## Arf-GAP domain-containing protein (CELE_W09D10.1) in Caenorhabditis elegans [O18181]

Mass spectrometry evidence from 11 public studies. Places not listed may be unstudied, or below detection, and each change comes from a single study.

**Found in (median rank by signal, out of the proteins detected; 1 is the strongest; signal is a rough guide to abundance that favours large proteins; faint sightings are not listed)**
intestine; rank 1200 of 2100 (1 study)
whole organism; rank 1600 of 3800 (3 studies, 1400 to 2200)
whole animal; rank 2200 of 6000 (1 study)
whole body; rank 2800 of 5100 (3 studies, 1700 to 3100)
young adult; rank 3300 of 5400 (1 study)

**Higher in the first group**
daf-2(e1370) vs wild type, both at day 15 of adulthood [whole adult C. elegans worms]: 3.5-fold (n=4)

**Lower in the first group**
day 15 vs day 1 of adulthood, wild type [whole adult C. elegans worms]: 2-fold (n=4)

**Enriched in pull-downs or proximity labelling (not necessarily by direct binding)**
DAF-16::TurboID pull-down vs control line pull-down, wild-type background [streptavidin pull-downs of biotinylated proteins from whole Caenorhabditis elegans animals]: 240-fold (n=3)
DAF-16::TurboID pull-down in daf-2(e1370) vs control line pull-down [streptavidin pull-downs of biotinylated proteins from whole Caenorhabditis elegans animals]: 140-fold (n=3)
TurboID::NPP-14 pull-down vs TurboID::PIE-1 3'UTR control [TurboID proximity-labelling pull-downs from adult Caenorhabditis elegans]: 2.2-fold (n=3)